# Cytoplasmic 60S subunit biogenesis factor ZNF622 (ZNF622), Homo sapiens (entries 1 to 289 of 579)

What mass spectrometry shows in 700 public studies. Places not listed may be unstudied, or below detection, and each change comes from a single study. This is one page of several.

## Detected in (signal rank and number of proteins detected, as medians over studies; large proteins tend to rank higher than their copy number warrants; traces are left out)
- SNU-C5 cells (Homo sapiens with Escherichia coli)	no. 810 of 9100 (1 study)
- SNU-C5 cells	no. 830 of 8000 (1 study)
- renal proximal tubular epithelial cells	no. 950 of 7500 (1 study)
- renal proximal tubular epithelial cells (Homo sapiens with BK polyomavirus)	no. 1000 of 7500 (1 study)
- urothelial cells	no. 1100 of 7500 (1 study)
- 1BR3-hTERT cells	no. 1100 of 7400 (1 study)
- giant cell tumor of bone cells	no. 1100 of 7000 (1 study)
- urothelial cells (Homo sapiens with BK polyomavirus)	no. 1100 of 7500 (1 study)
- RC-K8 cells	no. 1100 of 7800 (1 study)
- 1321N1 cells	no. 1400 of 11000 (1 study)
- KMS-34 cells	no. 1000 of 4700 (1 study)
- MD55A3 cells	no. 1400 of 7700 (1 study)
- ovarian clear cell carcinoma cells	no. 1300 of 6100 (1 study)
- NCI-H929 cells	no. 1500 of 8500 (1 study)
- MFM223 and MDA-MB-231 cells	no. 1400 of 6900 (1 study)
- HFFF-TERT fibroblasts (Homo sapiens with Human betaherpesvirus 5)	no. 1400 of 7000 (2 studies, 1300 to 1600)
- NALM-6 cells	no. 1500 of 8100 (1 study)
- SK-MEL-147 cells	no. 1500 of 8000 (1 study)
- THP-1 macrophages (Homo sapiens with Vaccinia virus)	no. 1500 of 7200 (1 study)
- HaCaT cells (Homo sapiens with Human alphaherpesvirus 1)	no. 1400 of 5800 (1 study)
- A375R cells	no. 1400 of 5600 (1 study)
- QBI-293 cells	no. 1600 of 7000 (1 study)
- luminal progenitor cells	no. 1400 of 5800 (1 study)
- bone marrow mesenchymal stem cells	no. 1600 of 7100 (1 study)
- SK-MEL-28 cells	no. 1600 of 7000 (2 studies, 1200 to 2000)
- cultured breast cell line	no. 1600 of 6900 (1 study)
- MDA-MB-231-LM2 cells	no. 1400 of 5600 (1 study)
- SW480 cells	no. 1700 of 7400 (6 studies, 960 to 2600)
- HT-1080 cells	no. 1400 of 5000 (5 studies, 650 to 2000)
- NCI-H1568 cells	no. 1600 of 7200 (1 study)
- naive pluripotent stem cells	no. 1300 of 4300 (1 study)
- SK-MEL-2 cells	no. 1600 of 6600 (1 study)
- HUVEC-CS cells	no. 1500 of 5900 (1 study)
- K029A cells	no. 1600 of 6600 (1 study)
- RPMI-8226 cells	no. 1600 of 6200 (2 studies, 1300 to 1900)
- BLM cells	no. 1800 of 7700 (1 study)
- SEM cells	no. 1900 of 8100 (1 study)
- HK-2 cells (Homo sapiens with Severe acute respiratory syndrome coronavirus 2)	no. 1400 of 4300 (1 study)
- SK-BR-3 cells	no. 1600 of 5700 (2 studies, 1200 to 2000)
- HFFF2 cells (Homo sapiens with Human betaherpesvirus 5)	no. 1700 of 6800 (1 study)
- BT-549 cells	no. 1800 of 7000 (3 studies, 1700 to 2000)
- H460 cells	no. 1700 of 6500 (1 study)
- MDA-MB-231 cells	no. 1600 of 5600 (24 studies, middle half 1300 to 2300)
- AMO-1 cells	no. 1400 of 3900 (2 studies, 990 to 1800)
- embryoid bodies	no. 1900 of 7200 (1 study)
- EGI-1 cells	no. 1700 of 5800 (1 study)
- fibroblasts (Homo sapiens with Human betaherpesvirus 5)	no. 1800 of 6900 (1 study)
- fibroblasts (Homo sapiens with human cytomegalovirus)	no. 1800 of 6600 (1 study)
- MelJuSo cells	no. 1600 of 5000 (2 studies, 1500 to 1700)
- WM239A cells	no. 1900 of 7200 (1 study)
- LS180 cells	no. 2400 of 11000 (1 study)
- A375 cells	no. 1800 of 6000 (13 studies, middle half 1400 to 2000)
- JJN-3 cells	no. 2100 of 8400 (1 study)
- NCI-H838 cells	no. 1300 of 3100 (1 study)
- NCI-H2030 cells	no. 1800 of 6200 (1 study)
- MCF7 and T47D cells	no. 2000 of 7400 (1 study)
- Hs 578T cells	no. 1800 of 5600 (2 studies, 1300 to 2200)
- AML cells	no. 1800 of 6200 (2 studies, 1700 to 2000)
- osteosarcoma cells	no. 2000 of 7100 (1 study)
- SaOS-2 cells	no. 2000 of 7000 (1 study)
- Ishikawa cells	no. 2000 of 6800 (1 study)
- HAP1 cells	no. 2000 of 7100 (10 studies, middle half 1800 to 2700)
- HEK293A cells	no. 1600 of 4400 (1 study)
- colon cancer cells	no. 1900 of 6100 (1 study)
- HCT116 cells	no. 1800 of 5700 (29 studies, middle half 1500 to 2000)
- patient-derived tumoroids	no. 1900 of 6600 (1 study)
- GP2d cells	no. 1900 of 6200 (1 study)
- Flp-In 293 cells	no. 2100 of 7700 (1 study)
- foreskin fibroblasts	no. 2100 of 7200 (1 study)
- colorectal cancer organoids	no. 2000 of 6300 (2 studies, 1400 to 2500)
- OPM-2 cells	no. 2200 of 8100 (1 study)
- KM12L4a cells	no. 1900 of 5600 (1 study)
- LM3 cells	no. 1800 of 5300 (1 study)
- SUM159PT cells	no. 1900 of 5600 (5 studies, 1200 to 2800)
- HT-29 cells	no. 2300 of 8300 (4 studies, 620 to 3600)
- mesangial cells	no. 2100 of 6800 (1 study)
- HFFF2 cells	no. 2100 of 6700 (1 study)
- VL-17A cells	no. 2000 of 6100 (1 study)
- MDA-MB-468 cells	no. 2100 of 6700 (3 studies, 1400 to 2300)
- AC16 cells (Homo sapiens with Severe acute respiratory syndrome coronavirus 2)	no. 1700 of 4400 (1 study)
- Caco-2 cells	no. 1700 of 4500 (5 studies, 900 to 3100)
- Flp-In T-REx 293 cells	no. 2300 of 8300 (1 study)
- H1299 cells	no. 2200 of 7500 (2 studies, 2100 to 2300)
- hTERT RPE-1 cells	no. 2300 of 7800 (2 studies, 2000 to 2600)
- metastatic pancreatic ductal adenocarcinoma tumor	no. 2200 of 7000 (1 study)
- prostate cancer organoids	no. 2200 of 7100 (1 study)
- head and neck squamous cell carcinoma tumor	no. 2500 of 9200 (1 study)
- CHME3 cells	no. 1600 of 3800 (1 study)
- WM-266-4 cells	no. 1300 of 2500 (1 study)
- LPS141 cells	no. 2100 of 6600 (1 study)
- MUTZ-3 cells	no. 1700 of 4200 (1 study)
- AsPC-1 cells	no. 1700 of 4000 (3 studies, 1600 to 2000)
- OVCAR-3 cells	no. 2500 of 8700 (2 studies, 2400 to 2500)
- A-498 cells	no. 1900 of 5300 (2 studies, 1800 to 2100)
- T47D cells	no. 2000 of 5600 (5 studies, 1500 to 2700)
- LNCaP AI cells	no. 2200 of 6700 (1 study)
- endothelial colony forming cells	no. 2400 of 8300 (1 study)
- B-ALL cells	no. 1100 of 1800 (1 study)
- NCI-H1975 cells	no. 2000 of 5500 (2 studies, 1600 to 2400)
- cancer cell lines	no. 2200 of 6900 (2 studies, 1600 to 2900)
- monocyte-derived macrophages	no. 2100 of 5900 (3 studies, 1800 to 4500)
- OMM2.5 cells	no. 1600 of 3400 (1 study)
- NCH82 cells	no. 1400 of 2600 (1 study)
- osteoblasts	no. 2300 of 7100 (1 study)
- dermal microvascular endothelial cells	no. 2200 of 6700 (2 studies, 2100 to 2300)
- SK-N-SH cells (Homo sapiens with Severe acute respiratory syndrome coronavirus 2)	no. 1800 of 4600 (1 study)
- SW1990 cells	no. 2300 of 7000 (1 study)
- KM12 cells	no. 2000 of 5500 (2 studies, 1800 to 2300)
- KM12C cells	no. 2300 of 6800 (1 study)
- tumor	no. 2200 of 6200 (1 study)
- GSC456 glioblastoma stem cells	no. 2300 of 7000 (1 study)
- RKO cells	no. 2100 of 5900 (7 studies, 1200 to 2600)
- SW620 cells	no. 2300 of 6700 (4 studies, 1000 to 2300)
- pancreatic cancer cells	no. 2200 of 6300 (3 studies, 1900 to 2500)
- OE19 cells	no. 1600 of 3200 (1 study)
- OCI-Ly1 cells	no. 2500 of 7900 (1 study)
- ABC-1 cells	no. 1600 of 3300 (1 study)
- KYSE-270 cells	no. 2600 of 8300 (1 study)
- mesenchymal stem cells	no. 2300 of 6900 (2 studies, 2300 to 2400)
- KBM-7 cells	no. 2500 of 7500 (1 study)
- SIG-M5 cells	no. 2200 of 5800 (1 study)
- OVSAHO cells	no. 2000 of 5000 (1 study)
- LP-1 cells	no. 2600 of 8100 (1 study)
- K562 cells	no. 2200 of 5900 (23 studies, middle half 1600 to 2500)
- SNU-423 cells	no. 2300 of 6600 (1 study)
- THP-1 cells (Homo sapiens with Mycobacterium marinum)	no. 1600 of 3100 (1 study)
- HCT-15 cells	no. 2200 of 5900 (2 studies, 1400 to 3000)
- U2OS cells	no. 2400 of 6700 (12 studies, middle half 2000 to 3100)
- H4 neuroglioma cells	no. 1700 of 3500 (1 study)
- trophectoderm-like cells	no. 2700 of 8600 (1 study)
- OV81.2 cells	no. 2500 of 7200 (1 study)
- low-grade serous ovarian carcinoma cell lines	no. 2200 of 5500 (1 study)
- T24 cells	no. 2600 of 7700 (2 studies, 1700 to 3500)
- HEK293T cells (Homo sapiens with Severe acute respiratory syndrome coronavirus 2)	no. 2100 of 5200 (1 study)
- HEK293T cells	no. 2200 of 5800 (31 studies, middle half 1900 to 2900)
- OCI-AML2 cells	no. 2100 of 5200 (2 studies, 1400 to 2900)
- NCI-H23 cells	no. 2300 of 6100 (2 studies, 1500 to 3000)
- MM.1S cells	no. 2200 of 5400 (7 studies, 940 to 2300)
- A431 cells	no. 2600 of 8000 (2 studies, 2000 to 3300)
- HPNE cells	no. 2100 of 4900 (1 study)
- BT-474 cells	no. 2300 of 5800 (4 studies, 1700 to 4200)
- A549 cells (Homo sapiens with Simian adenovirus Y25 with Severe acute respiratory syndrome coronavirus 2)	no. 2400 of 6400 (1 study)
- TIG-3 cells	no. 2400 of 6700 (1 study)
- HEK293 cells	no. 2400 of 6700 (38 studies, middle half 2000 to 3200)
- DAOY cells	no. 2300 of 5900 (2 studies)
- OKF6/TERT1 cells	no. 1900 of 4100 (1 study)
- Hep3B2.1-7 cells	no. 2400 of 6600 (1 study)
- kidney tubular epithelial cells	no. 2900 of 9200 (1 study)
- LN-229 cells	no. 1600 of 2900 (1 study)
- cervical squamous cell carcinoma cells	no. 2400 of 6300 (1 study)
- PANC-1 cells	no. 2600 of 7200 (4 studies, 2400 to 4300)
- A549 cells (Homo sapiens with Severe acute respiratory syndrome coronavirus 2)	no. 2400 of 6000 (2 studies, 2200 to 2500)
- THP-1 cells	no. 2300 of 5900 (13 studies, middle half 1700 to 2700)
- LNCaP cells	no. 2400 of 6300 (5 studies, 1800 to 2900)
- Kasumi-1 cells	no. 2100 of 4500 (3 studies, 1700 to 3400)
- HL-60 cells	no. 2300 of 5500 (4 studies, 1500 to 3500)
- MCF10A cells	no. 2600 of 7200 (5 studies, 1400 to 4100)
- gastric cancer cell lines	no. 2700 of 7500 (1 study)
- HEL cells	no. 2300 of 5500 (1 study)
- WPMY-1 cells	no. 1700 of 3100 (1 study)
- HPAC cells	no. 2400 of 6100 (1 study)
- LS1034 cells	no. 2800 of 7900 (1 study)
- MCF-7 cells	no. 2500 of 6600 (17 studies, middle half 2100 to 3000)
- MRC-5 cells (Homo sapiens with Simian adenovirus Y25 with Severe acute respiratory syndrome coronavirus 2)	no. 2400 of 5900 (1 study)
- OECM-1 cells	no. 2600 of 6700 (1 study)
- T-REx-293 cells	no. 2700 of 7100 (2 studies, 2500 to 2800)
- pancreatic cancer cell lines	no. 1900 of 3500 (1 study)
- colon organoids	no. 2700 of 7500 (1 study)
- MRC-5 cells	no. 2400 of 5900 (1 study)
- Ramos cells	no. 2400 of 5500 (4 studies, 2000 to 2600)
- KM12SM cells	no. 2600 of 6700 (1 study)
- ARPE-19 cells	no. 2900 of 8300 (1 study)
- cultured adipocytes	no. 2500 of 6000 (1 study)
- LS174T cells	no. 2200 of 4700 (2 studies, 1900 to 2500)
- HCCLM3 cells	no. 2500 of 5800 (1 study)
- prostate cancer cells	no. 2700 of 7100 (3 studies, 620 to 4300)
- OCI cells	no. 1700 of 2900 (1 study)
- HMC3 cells	no. 2900 of 8100 (2 studies, 2200 to 3700)
- PC-3 cells	no. 2700 of 6600 (8 studies, middle half 2400 to 3200)
- SCC61 cells	no. 1900 of 3300 (1 study)
- U1 cells (Homo sapiens with Human immunodeficiency virus 1)	no. 2600 of 6400 (1 study)
- SW1463 cells	no. 3000 of 8600 (1 study)
- GAMG cells	no. 2700 of 7000 (2 studies, 2600 to 2900)
- testis	no. 2500 of 5700 (1 study)
- coronary artery smooth muscle cells	no. 2000 of 3800 (1 study)
- HaCaT cells	no. 2800 of 7100 (4 studies, 1300 to 3400)
- PL-21 cells	no. 2500 of 5700 (1 study)
- epidermis of skin equivalent	no. 2000 of 3700 (1 study)
- LM2 cells	no. 2800 of 7400 (1 study)
- prostate tumor orthograft (Homo sapiens with Mus musculus)	no. 1800 of 3000 (1 study)
- iPSC-derived astrocytes (Homo sapiens with JC polyomavirus)	no. 2900 of 7600 (1 study)
- placenta barrier model	no. 2800 of 7000 (1 study)
- OCI-AML3 cells	no. 2200 of 4300 (3 studies, 1800 to 2500)
- MV4-11 cells	no. 2700 of 6300 (6 studies, 1700 to 3000)
- limbal epithelial stem cells	no. 2100 of 4100 (1 study)
- Jurkat cells	no. 2700 of 6500 (13 studies, middle half 2000 to 3000)
- ACH-3P cells	no. 1700 of 2600 (1 study)
- skin fibroblasts	no. 2500 of 5700 (3 studies, 2100 to 4300)
- MOLT-4 cells	no. 2500 of 5600 (2 studies, 2400 to 2600)
- HMy2.C1R cells	no. 3000 of 7700 (1 study)
- PLB-985 cells	no. 2600 of 5900 (1 study)
- Caco-2 cells (Homo sapiens with Severe acute respiratory syndrome coronavirus 2)	no. 2400 of 5100 (4 studies, 2000 to 3000)
- urothelial tumoroids	no. 2100 of 3800 (1 study)
- SW480 and SW620 cells	no. 2100 of 3700 (1 study)
- iPSC-derived microglia	no. 2700 of 6500 (1 study)
- 143B cells	no. 2300 of 4500 (1 study)
- NLF cells	no. 2000 of 3600 (1 study)
- NIH:OVCAR-3 cells	no. 2400 of 4900 (1 study)
- NCI-H292 cells	no. 2700 of 6000 (1 study)
- induced pluripotent stem cells	no. 3000 of 7800 (13 studies, middle half 2700 to 3400)
- MEG-01 cells	no. 2900 of 7300 (2 studies, 1300 to 4600)
- Huh7 cells (Homo sapiens with Severe acute respiratory syndrome coronavirus 2)	no. 2600 of 5900 (2 studies, 1000 to 4300)
- DLD-1 cells	no. 2200 of 4200 (8 studies, middle half 1900 to 2400)
- bone marrow plasma cells	no. 2700 of 5900 (1 study)
- fibroblasts	no. 2900 of 7000 (2 studies, 2300 to 3600)
- SiHa cells (Homo sapiens with Human papillomavirus type 16)	no. 2200 of 3900 (1 study)
- SQ20B cells	no. 2000 of 3200 (1 study)
- T cells	no. 2300 of 4400 (3 studies, 1500 to 2500)
- Calu-3 cells (Homo sapiens with Severe acute respiratory syndrome coronavirus 2)	no. 3000 of 7400 (3 studies, 1500 to 3600)
- Merkel cell carcinoma xenograft tumor (Homo sapiens with Mus musculus)	no. 3700 of 11000 (1 study)
- HEK293 Flp-In cells	no. 3200 of 8400 (1 study)
- THP-1 macrophages	no. 2600 of 5500 (6 studies, 1500 to 3200)
- SeAx cells	no. 2100 of 3500 (1 study)
- A549 cells	no. 2900 of 6700 (22 studies, middle half 2500 to 3500)
- bladder cancer cell lines	no. 2500 of 4900 (1 study)
- A431/CCKBR cells	no. 2100 of 3500 (1 study)
- UM-UC-3 cells	no. 2600 of 5200 (1 study)
- JHOC-5 cells	no. 3000 of 6900 (2 studies, 2700 to 3200)
- pancreatic neuroendocrine neoplasm	no. 3000 of 7000 (1 study)
- exocrine pancreas	no. 2700 of 5800 (2 studies, 2600 to 2800)
- stem cell-derived cerebral organoids	no. 2700 of 5600 (1 study)
- Huh1 cells	no. 2800 of 5900 (2 studies, 2500 to 3000)
- BxPC-3 cells	no. 2100 of 3400 (2 studies)
- A549 cells (Homo sapiens with Influenza A virus)	no. 3100 of 7100 (4 studies, 2700 to 3800)
- HFFF-TERT fibroblasts (Homo sapiens with human cytomegalovirus)	no. 2800 of 5800 (1 study)
- SCC13 cells	no. 2400 of 4400 (1 study)
- N/TERT keratinocytes	no. 2500 of 4700 (1 study)
- umbilical vein endothelial cells	no. 2700 of 5500 (4 studies, 1900 to 3400)
- SU.86.86 cells	no. 3300 of 7900 (1 study)
- MEL202 R625G-DEG cells	no. 3300 of 7900 (1 study)
- iPSC-derived cardiomyocytes	no. 3000 of 6500 (3 studies, 2000 to 4400)
- EBC-1 cells	no. 3100 of 7100 (1 study)
- SKOV3-IP1 cells	no. 3000 of 6300 (1 study)
- KCNR cells	no. 3500 of 8700 (1 study)
- HFFF-TERT fibroblasts	no. 3100 of 6900 (2 studies, 2600 to 3600)
- MAST109 cells	no. 3500 of 8700 (1 study)
- TEX cells	no. 3100 of 6800 (1 study)
- C3A cells	no. 2200 of 3400 (1 study)
- SW48 cells	no. 2200 of 3400 (1 study)
- JeKo-1 cells	no. 2800 of 5500 (1 study)
- spleen	no. 2200 of 3200 (1 study)
- OCI-AML5 cells	no. 2900 of 5900 (1 study)
- 293T cells (Homo sapiens with Severe acute respiratory syndrome coronavirus 2)	no. 3300 of 7600 (1 study)
- OV231 cells	no. 3200 of 7200 (1 study)
- U-87 MG cells	no. 3400 of 7900 (2 studies, 3200 to 3600)
- iPSC-derived cardiomyocyte differentiation culture	no. 2500 of 4400 (1 study)
- H9 embryonic stem cells	no. 2600 of 4600 (1 study)
- NBL-S cells	no. 2400 of 3900 (1 study)
- KG-1 cells	no. 3000 of 6000 (1 study)
- U937 cells	no. 2800 of 5400 (6 studies, 1200 to 3300)
- colorectal tumor	no. 3400 of 8000 (2 studies, 3100 to 3800)
- mammary xenograft tumor (Homo sapiens with Mus musculus)	no. 3500 of 8100 (1 study)
- pancreatic duct-like organoids	no. 2700 of 5000 (2 studies, 2400 to 3100)
- cancer-associated fibroblasts	no. 3200 of 6700 (2 studies, 2200 to 4100)
- CD34+ hematopoietic stem/progenitor cells	no. 3200 of 7000 (1 study)
- aortic smooth muscle cells	no. 2800 of 5300 (1 study)
- iPSC-derived neural cells	no. 3500 of 8300 (1 study)
- CD8+ CAR-T cells	no. 3100 of 6400 (1 study)
- HFFF-TERT fibroblasts (Homo sapiens with Vaccinia virus)	no. 3200 of 6900 (2 studies, 2600 to 3800)
- MIA PaCa-2 cells	no. 3000 of 6100 (8 studies, middle half 2700 to 3400)
- coronary artery endothelial cells	no. 2700 of 4800 (2 studies, 2400 to 3000)
- melanoma	no. 3300 of 7400 (2 studies, 1600 to 5100)
- HEL92.1.7 cells	no. 3000 of 5800 (1 study)
- urothelial tumor cells	no. 2400 of 3700 (1 study)
- iPSC-derived neuronal cells	no. 3400 of 7600 (1 study)
- HepAD38 cells	no. 2600 of 4400 (1 study)
- embryonic stem cells	no. 3300 of 7200 (5 studies, 1800 to 4700)
- iPSC-derived neurons	no. 3500 of 8100 (3 studies, 2700 to 4900)
- H226 cells	no. 2200 of 3100 (1 study)
- 293T cells	no. 3400 of 7600 (1 study)
- SH-SY5Y cells	no. 3400 of 7500 (11 studies, middle half 2300 to 4200)
- pluripotent stem cells	no. 3000 of 5600 (1 study)
- liver endothelial cells	no. 3600 of 8400 (1 study)
- colon	no. 3000 of 5600 (2 studies, 1600 to 4400)
- JSQ-3 cells	no. 2300 of 3300 (1 study)
- pancreatic islets	no. 3000 of 5800 (2 studies, 1600 to 4400)
- valve interstitial cells	no. 3400 of 7600 (1 study)
- HepG2 cells	no. 3300 of 7000 (16 studies, middle half 2800 to 3400)
- Caki-1 cells	no. 2300 of 3400 (1 study)